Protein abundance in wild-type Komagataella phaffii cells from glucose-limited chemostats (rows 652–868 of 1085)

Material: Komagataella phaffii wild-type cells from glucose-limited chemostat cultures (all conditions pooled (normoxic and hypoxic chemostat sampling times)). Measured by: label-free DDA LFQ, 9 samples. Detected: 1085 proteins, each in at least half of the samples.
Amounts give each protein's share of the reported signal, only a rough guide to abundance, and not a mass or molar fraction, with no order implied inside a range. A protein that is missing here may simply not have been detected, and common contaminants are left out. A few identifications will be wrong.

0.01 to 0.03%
- ACB1 – Acyl-CoA-binding protein
- ACS2 – Acetyl-coenzyme A synthetase
- ADD66 – Proteasome assembly chaperone 2
- ADE2 – Phosphoribosylaminoimidazole carboxylase
- ADI1 – Acireductone dioxygenase
- ALD2 – Aldehyde dehydrogenase
- AMD1 – AMP deaminase
- ASF1 – Anti-silencing function protein 1
- ATP15 – F1F0 ATP synthase subunit epsilon, mitochondrial
- ATP20 – F1F0 ATP synthase subunit g, mitochondrial
- BBC1 – SH3 domain-containing protein
- BNA6 – Nicotinate-nucleotide pyrophosphorylase [carboxylating]
- CAP100 – Putative transcriptional coactivator
- CAR1-2 – Arginase
- CCT3 – T-complex protein 1 subunit gamma
- CCT4 – T-complex protein 1 subunit delta
- CCT7 – T-complex protein 1 subunit eta
- CDB4 – Probable metalloprotease ARX1
- CIA1 – Probable cytosolic iron-sulfur protein assembly protein 1
- CTS1 – Endochitinase
- CYC1 – Cytochrome c isoform 1
- CYC8 – General transcriptional co-repressor
- DAP2 – Dipeptidyl aminopeptidase
- DYN2 – Dynein light chain
- ECM14 – Putative metalloprotease
- ECT1 – Ethanolamine-phosphate cytidylyltransferase
- EGD1 – Nascent polypeptide-associated complex subunit beta
- END3 – Actin cytoskeleton-regulatory complex protein END3
- ENT1 – Clathrin recruitment epsin-like protein
- FLD – S-(hydroxymethyl)glutathione dehydrogenase
- FOL2 – GTP cyclohydrolase 1
- FRA1-1 – Transcription of iron regulon negative regulator
- FUR1 – Uracil phosphoribosyltransferase
- GIM3 – Prefoldin subunit 4
- GLO3 – ADP-ribosylation factor GTPase-activating protein
- GPM3 – Phosphoglycerate mutase
- GTB1 – Glucosidase 2 subunit beta
- GTH1 – High affinity glucose transporter
- HEM15 – Ferrochelatase
- HHO1 – Histone H1
- HSP78 – Mitochondrial matrix chaperone
- HYR1 – Glutathione peroxidase
- ILV6 – Acetohydroxy-acid synthase small subunit
- INM2 – Inositol-1-monophosphatase
- IRC24 – Putative benzil reductase
- IWR1 – RNA polymerase II transport factor
- LEO1 – Paf1 complex component
- LEU1 – 3-isopropylmalate dehydratase
- LIA1 – Deoxyhypusine hydroxylase
- LSB3 – Putative actin patch assembly and actin polymerization protein
- LSC1 – Succinate--CoA ligase
- LSM2 – Lsm (Like Sm) protein involved in RNA processing
- MAS1 – Mitochondrial-processing peptidase subunit beta
- MDE1 – Methylthioribulose-1-phosphate dehydratase
- MES1 – Methionine--tRNA ligase
- MET14 – Adenylyl-sulfate kinase
- MIS1-3 – Methenyltetrahydrofolate cyclohydrolase
- MLP1 – Myosin-like protein
- MNP1 – Putative ribosomal protein, mitochondrial
- MOG1 – GTP-Gsp1p interacting protein
- MRI1 – Methylthioribose-1-phosphate isomerase
- MRPL1 – Ribosomal protein
- MSF1 – Phenylalanine--tRNA ligase
- NAS6 – Proteasome-interacting protein
- NCP1 – NADPH--cytochrome P450 reductase
- NFS1 – Cysteine desulfurase
- NOT5 – General negative regulator of transcription subunit
- NPC2 – Phosphatidylglycerol/phosphatidylinositol transfer protein
- NPT1 – Nicotinate phosphoribosyltransferase
- NRD1 – RNA-binding protein
- NUP159 – Nuclear pore complex FG-nucleoporin component
- PAH1 – Mg2+-dependent phosphatidate phosphatase
- PAN1 – Actin cytoskeleton-regulatory complex protein PAN1
- PDP3 – NuA3b histone acetyltransferase complex component
- PIM1-1 – Lon protease homolog, mitochondrial
- PMI40 – Mannose-6-phosphate isomerase
- PP7435_Chr1-0021 – DUF221-domain-containing protein
- PP7435_Chr1-0266 – BSD domain-containing protein
- PP7435_Chr1-0472 – Transcription factor IIIC 90kDa subunit N-terminal domain-containing protein
- PP7435_Chr1-0569 – Uncharacterized protein
- PP7435_Chr1-0742 – Uncharacterized protein
- PP7435_Chr1-0891 – Sugar phosphate phosphatase
- PP7435_Chr1-1073 – MPN domain-containing protein
- PP7435_Chr2-0218 – Uncharacterized protein
- PP7435_Chr2-0269 – Uracil catabolism protein 4
- PP7435_Chr2-0450 – Uncharacterized protein
- PP7435_Chr2-0807 – Uncharacterized protein
- PP7435_Chr2-0852 – DNA-binding protein RAP1
- PP7435_Chr2-0867 – GYF domain-containing protein
- PP7435_Chr3-0523 – Putative substrate of cAMP-dependent protein kinase
- PP7435_Chr3-0697 – SRP9-21 domain-containing protein
- PP7435_Chr3-0854 – Mitochondrial peculiar membrane protein 1
- PP7435_Chr3-0865 – NADP(+)-dependent dehydrogenase
- PP7435_Chr3-1150 – Peroxisomal 2,4-dienoyl-CoA reductase, auxiliary enzyme of fatty acid beta-oxidation
- PP7435_Chr4-0289 – Pyridox_oxase_2 domain-containing protein
- PP7435_Chr4-0973 – Uncharacterized protein
- PP7435_Chr4-1466 – NTF2 domain-containing protein
- PpHXT1 – Low affinity glucose transporter 1
- PPZ1 – Serine/threonine-protein phosphatase
- PRE1 – Proteasome subunit beta
- PSA1-2 – GDP-mannose pyrophosphorylase
- PSE1 – Nuclear transport (Karyopherin beta)
- QCR2 – Ubiquinol cytochrome-c reductase complex subunit 2
- QCR7 – Cytochrome b-c1 complex subunit 7
- RDI1 – Rho GDP-dissociation inhibitor
- RET2 – Coatomer subunit delta
- RFA1 – Replication protein A subunit
- RHO5 – Small GTPase of the Rho/Rac subfamily of Ras-like proteins
- RMD9 – Protein required for respiratory growth
- RNA1 – GTPase activating protein
- RNR1 – Ribonucleoside-diphosphate reductase
- RNY1 – Ribonuclease T(2)
- RPB8 – DNA-directed RNA polymerases I, II, and III subunit RPABC3
- RPG1 – Translation initiation factor 3 subunit a
- RPN10 – 26S proteasome regulatory subunit
- RPN11 – 26S proteasome lid regulatory subunit
- RPO21 – DNA-directed RNA polymerase subunit
- RPO26 – RNA polymerase subunit ABC23
- RPT2 – 26S protease regulatory subunit
- RSM23 – 37S ribosomal protein S23, mitochondrial
- RSM24 – 37S ribosomal protein S24, mitochondrial
- RSP5 – E3 ubiquitin-protein ligase
- RTF1 – RNAPII-associated chromatin remodeling Paf1 complex subunit
- RTN1 – Reticulon-like protein
- RVS167 – Actin-associated protein
- SAS10 – U3-containing Small Subunit (SSU) processome complex subunit
- SDD3 – Putative metalloprotease
- SEC13 – COPII vesicle coat, Nup84 nuclear pore sub-complex and Seh1-associated (SEA) complex subunit
- SEC14 – Phosphatidylinositol/phosphatidylcholine transfer protein
- SEC21 – Coatomer subunit gamma
- SEC23 – Protein transport protein SEC23
- SEC31 – Protein transport protein SEC31
- SIS1 – Type II HSP40 co-chaperone
- SLA1 – Actin cytoskeleton-regulatory complex protein SLA1
- SNF12 – Transcription regulatory protein
- SPE4 – Spermine synthase
- SRP1 – Importin subunit alpha
- SRP40 – Preribosome assembly or transport protein
- SSD1 – Translational repressor
- STO1 – Nuclear mRNA cap-binding protein complex subunit
- SUP45 – Polypeptide release factor (ERF1) in translation termination
- SVF1 – Putative cell survival pathways protein
- TFG2 – Transcription initiation factor IIF subunit beta
- TIF100 – Putative eukaryotic translation initiation factor 3 subunit D
- TIF11 – Eukaryotic translation initiation factor 4C
- TOM70 – TOM (Translocase of outer membrane) complex component
- UBC1 – E2 ubiquitin-conjugating enzyme
- URA2 – Carbamoyl-phosphate synthase
- URA7 – CTP synthase
- VAC8 – Vacuolar protein 8
- VMA5 – V-type proton ATPase subunit C
- VMA8 – V-type proton ATPase subunit D of the V1 peripheral membrane domain
- VPS75 – Vacuolar protein sorting-associated protein 75
- XKS1 – Xylulokinase
- YRB1 – Ran GTPase binding protein

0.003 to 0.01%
- ACL4 – Chaperone for rRNA and ribosome biosynthesis
- ACP1 – Acyl carrier protein
- ALT1 – Alanine transaminase
- BNA5 – Kynureninase
- BRX1 – 66S pre-ribosomal particles component
- CCT5 – T-complex protein 1 subunit epsilon
- CDC21 – Thymidylate synthase
- CFT1 – mRNA cleavage and polyadenylation factor subunit
- CRG1 – S-AdoMet-dependent methyltransferase
- CSD100 – Putative cysteine desulfurase
- DBP5 – RNA helicase
- DHH1 – RNA helicase
- DOT6 – Histone deacetylase complex subunit
- ECM10 – Heat shock protein of the Hsp70 family
- FKS1 – 1,3-beta-glucan synthase
- FUN12 – Eukaryotic translation initiation factor 5B
- GAD2 – Putative glutamate decarboxylase
- GAR1 – H/ACA ribonucleoprotein complex subunit
- HIS7 – Imidazole glycerol phosphate synthase hisHF
- KAP123 – Nuclear transport (Karyopherin beta)
- LAP3 – Cysteine proteinase 1, mitochondrial
- MET13-2 – Methylenetetrahydrofolate reductase
- MIC60 – MICOS complex subunit MIC60
- MST1 – Threonine--tRNA ligase
- MYO3 – Myosin type 1
- NDE1 – External NADH-ubiquinone oxidoreductase 1, mitochondrial
- NOG1 – Nucleolar GTP-binding protein 1
- NUAM – Subunit of mitochondrial NADH:ubiquinone oxidoreductase (Complex I)
- PAF1 – Paf1p complex component
- PCM1 – Phosphoacetylglucosamine mutase
- PDE2 – Phosphodiesterase
- PLB3 – Lysophospholipase
- PP7435_Chr1-0271 – RWD domain-containing protein
- PP7435_Chr1-0433 – M20_dimer domain-containing protein
- PP7435_Chr1-0470 – protein disulfide-isomerase
- PP7435_Chr1-0593 – PI31 proteasome regulator C-terminal domain-containing protein
- PP7435_Chr2-0810 – FIST domain-containing protein
- PP7435_Chr3-0038 – PhoD-like phosphatase domain-containing protein
- PP7435_Chr3-0210 – Replication factor A protein 3
- PP7435_Chr3-0962 – Rho_N domain-containing protein
- PP7435_Chr4-0335 – PH domain-containing protein
- PP7435_Chr4-0609 – Uncharacterized protein
- RIM1 – Single-stranded DNA-binding protein
- RPL43B – 60S ribosomal protein L43-B
- RPN6 – 26S proteasome regulatory subunit
- RPS30A – 40S ribosomal protein S30
- RRP9 – Pre-rRNA processing protein
- SDS22 – Protein phosphatase 1 regulatory subunit
- SEC4 – Rab family GTPase
- SGN1-2 – RNA-binding protein
- SHS1 – Septin ring component
- SKI8 – Superkiller protein 8
- SNO1 – Glutaminase
- SSO2 – t-SNARE
- TDA3 – Putative oxidoreductase
- TPS2 – Trehalose-6-P synthase/phosphatase complex subunit
- TRP3 – Multifunctional tryptophan biosynthesis protein
- TRP5-1 – Tryptophan synthase
- UTP13 – Small subunit (SSU) processome component
- VMA7 – V-type proton ATPase subunit F
- YOP1 – Protein YOP1
- YTE1 – Palmitoyl-protein thioesterase 1